Trypanosoma cruzi Nicalin (TCDM_01274)

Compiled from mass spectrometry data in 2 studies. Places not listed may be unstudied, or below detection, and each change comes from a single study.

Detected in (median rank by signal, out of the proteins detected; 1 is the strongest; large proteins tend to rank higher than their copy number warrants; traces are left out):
cultured cells [rank 1200 of 3400 (2 studies, 900 to 1400)]

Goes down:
metacyclic trypomastigotes vs epimastigotes — Trypanosoma cruzi Sylvio X10 metacyclic trypomastigotes purified from culture vs Trypanosoma cruzi Sylvio X10 epimastigotes from axenic culture — 2.4-fold (n=4)
amastigotes vs epimastigotes — Trypanosoma cruzi Sylvio X10 amastigotes purified from infected H9-C2 cardiomyocyte cultures vs Trypanosoma cruzi Sylvio X10 epimastigotes from axenic culture — 5.7-fold (n=4)
cell-derived trypomastigotes vs epimastigotes — Trypanosoma cruzi Sylvio X10 cell culture-derived trypomastigotes from infected H9-C2 cardiomyocyte cultures vs Trypanosoma cruzi Sylvio X10 epimastigotes from axenic culture — 2.7-fold (n=4)